== BMP 34:2 ==

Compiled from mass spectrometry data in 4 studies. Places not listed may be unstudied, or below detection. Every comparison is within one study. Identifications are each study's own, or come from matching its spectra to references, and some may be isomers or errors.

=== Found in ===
BT-549 cells (Homo sapiens)  1 study
U2OS cells (Homo sapiens)  1 study
entorhinal cortex (Mus musculus)  1 study
primary visual cortex (Mus musculus)  1 study
lung airways (Mus musculus)  1 study

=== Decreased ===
human BT-549 breast cancer cells | ACSL1 siRNA vs non-targeting siRNA, both with vehicle | 2.1-fold (n=3)